**DG 14:0_16:0**

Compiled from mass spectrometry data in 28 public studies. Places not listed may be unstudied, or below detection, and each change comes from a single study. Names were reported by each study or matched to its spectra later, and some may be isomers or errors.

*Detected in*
- blood plasma (Mus musculus) | 3 studies
- blood plasma (Homo sapiens) | 2 studies
- liver (Mus musculus) | 2 studies
- 17CM98 cells (Canis lupus familiaris) | 1 study
- Abram cells (Canis lupus familiaris) | 1 study
- Angus cells (Canis lupus familiaris) | 1 study
- Bliley cells (Canis lupus familiaris) | 1 study
- C2 cells (Canis lupus familiaris) | 1 study
- CML10C2 cells (Canis lupus familiaris) | 1 study
- CML6M cells (Canis lupus familiaris) | 1 study
- CMT12 cells (Canis lupus familiaris) | 1 study
- CMT27 cells (Canis lupus familiaris) | 1 study
- CTAC cells (Canis lupus familiaris) | 1 study
- Cindy-HSA cells (Canis lupus familiaris) | 1 study
- D17 cells (Canis lupus familiaris) | 1 study
- DH82 cells (Canis lupus familiaris) | 1 study
- Den-HSA cells (Canis lupus familiaris) | 1 study
- Gracie cells (Canis lupus familiaris) | 1 study
- HMPOS cells (Canis lupus familiaris) | 1 study
- Jones cells (Canis lupus familiaris) | 1 study
- Kinsey cells (Canis lupus familiaris) | 1 study
- McKinley cells (Canis lupus familiaris) | 1 study
- Moresco cells (Canis lupus familiaris) | 1 study
- Nike cells (Canis lupus familiaris) | 1 study
- OS24 cells (Canis lupus familiaris) | 1 study
- OSA8 cells (Canis lupus familiaris) | 1 study
- PARKS cells (Canis lupus familiaris) | 1 study
- SB cells (Canis lupus familiaris) | 1 study
- STSA-1 cells (Canis lupus familiaris) | 1 study
- Tyler1 cells (Canis lupus familiaris) | 1 study
- Tyler2 cells (Canis lupus familiaris) | 1 study
- Yamane cells (Canis lupus familiaris) | 1 study
- head (Drosophila melanogaster) | 1 study
- HEK293 cells (Homo sapiens) | 1 study
- subcutaneous adipose tissue (Homo sapiens) | 1 study
- visceral adipose tissue (Homo sapiens) | 1 study
- 22Rv1 cells (Homo sapiens) | 1 study
- intestinal lumen (Homo sapiens) | 1 study
- stool (Homo sapiens) | 1 study
- A375 cells (Homo sapiens) | 1 study
- MCF-7 cells (Homo sapiens) | 1 study
- T-47D cells (Homo sapiens) | 1 study
- A549 cells (Homo sapiens) | 1 study
- MIA PaCa-2 cells (Homo sapiens) | 1 study
- blood (Homo sapiens) | 1 study
- HT-1080 cells (Homo sapiens) | 1 study
- C2C12 cells (Mus musculus) | 1 study
- adrenal gland (Mus musculus) | 1 study
- brain (Mus musculus) | 1 study
- brown adipose tissue (Mus musculus) | 1 study
- ear skin (Mus musculus) | 1 study
- eye (Mus musculus) | 1 study
- kidney (Mus musculus) | 1 study
- skeletal muscle (Mus musculus) | 1 study
- small intestine (Mus musculus) | 1 study
- testis (Mus musculus) | 1 study
- white adipose tissue (Mus musculus) | 1 study
- heart (Mus musculus) | 1 study
- bone marrow-derived macrophages (Mus musculus) | 1 study
- liver tumor (Mus musculus) | 1 study
- entorhinal cortex (Mus musculus) | 1 study
- primary visual cortex (Mus musculus) | 1 study
- retina (Mus musculus) | 1 study
- adipose tissue (Mus musculus) | 1 study
- inguinal adipose tissue (Mus musculus) | 1 study
- perigonadal adipose tissue (Mus musculus) | 1 study
- heart ventricle (Mus musculus) | 1 study
- CD8+ T cells (Mus musculus) | 1 study
- white adipose tissue (Myotis lucifugus) | 1 study

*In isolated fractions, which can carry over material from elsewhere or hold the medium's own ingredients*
- skeletal muscle, mitochondria (Homo sapiens) | 1 study
- skeletal muscle, mitochondria (Mus musculus) | 1 study
- kidney cortex, mitochondria (Rattus norvegicus) | 1 study

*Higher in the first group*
- acetylated LDL preload vs untreated [bone marrow-derived macrophages from male C57BL/6J mice]: 2.4-fold (n=4)
- TLR2 ligand (48 h) vs untreated [bone marrow-derived macrophages from male C57BL/6J mice]: 5.1-fold (n=4)
- TLR3 ligand (48 h) vs untreated [bone marrow-derived macrophages from male C57BL/6J mice]: 4-fold (n=4)
- TLR4 ligand (48 h) vs untreated [bone marrow-derived macrophages from male C57BL/6J mice]: 7.1-fold (n=4); this study has 5 more such comparisons
- TLR2 ligand (24 h) vs untreated [bone marrow-derived macrophages differentiated in culture from C57BL/6J mice]: 2.5-fold (n=4)
- TLR7 ligand (24 h) vs untreated [bone marrow-derived macrophages differentiated in culture from C57BL/6J mice]: 3.5-fold (n=4)
- TLR9 ligand (24 h) vs untreated [bone marrow-derived macrophages differentiated in culture from C57BL/6J mice]: 3-fold (n=4)
- TLR2 ligand (48 h) vs untreated [bone marrow-derived macrophages differentiated in culture from C57BL/6J mice]: 4.5-fold (n=4); this study has 3 more such comparisons
- TLR3 ligand (48 h) vs untreated, wild type [bone marrow-derived macrophages from C57BL/6J mice]: 2.4-fold (n=3)
- TLR4 ligand (48 h) vs untreated, wild type [bone marrow-derived macrophages from C57BL/6J mice]: 3.5-fold (n=4)
- TLR2 ligand (48 h) vs untreated [bone marrow-derived macrophages from C57BL/6J mice]: 5.4-fold (n=4)
- TLR3 ligand (48 h) vs untreated [bone marrow-derived macrophages from C57BL/6J mice]: 2.1-fold (n=4)
- TLR4 ligand (48 h) vs untreated [bone marrow-derived macrophages from C57BL/6J mice]: 6.9-fold (n=4)
- TLR7 ligand (48 h) vs untreated [bone marrow-derived macrophages from C57BL/6J mice]: 12-fold (n=4); this study has 2 more such comparisons
- interferon-beta vs untreated [bone marrow-derived macrophages from C57BL/6J mice, wild-type]: 1.5-fold (n=4)
- TLR3 ligand vs untreated [bone marrow-derived macrophages from C57BL/6J mice, wild-type]: 1.6-fold (n=4)
- TLR4 ligand vs untreated [bone marrow-derived macrophages from C57BL/6J mice, wild-type]: 9.3-fold (n=4)
- TLR4 ligand plus interferon-gamma vs untreated [bone marrow-derived macrophages from C57BL/6J mice, wild-type]: 3.3-fold (n=4); this study has 3 more such comparisons

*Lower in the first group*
- NRF2 Neh4,5 mutant vs luciferase construct, both with doxycycline [human A549 lung cancer cells with doxycycline-inducible NRF2 shRNA and rescue construct]: 1.6-fold (n=4)
- TLR3 ligand (24 h) vs untreated [bone marrow-derived macrophages differentiated in culture from C57BL/6J mice]: 2.1-fold (n=4)
- phosphoethanolamine (1 day) vs control medium [activated OT-I CD8+ T cells from mice expanded in culture]: 3.2-fold (n=5)
- phosphoethanolamine (3 days) vs control medium [activated OT-I CD8+ T cells from mice expanded in culture]: 5.6-fold (n=5)
- phosphoethanolamine (5 days) vs control medium [activated OT-I CD8+ T cells from mice expanded in culture]: 6.4-fold (n=5)
- giredestrant (1 nM, 7 days) vs DMSO [human T-47D breast cancer cells]: 1.8-fold (n=4)
- palbociclib (200 nM, 7 days) vs DMSO [human T-47D breast cancer cells]: 1.9-fold (n=4)
- giredestrant plus palbociclib (7 days) vs DMSO [human T-47D breast cancer cells]: 2.8-fold (n=4)
- caPI3K transgene (homozygous) vs non-transgenic, females [ventricles of approximately 20-week-old female FVB/N mice]: 1.6-fold (n=12)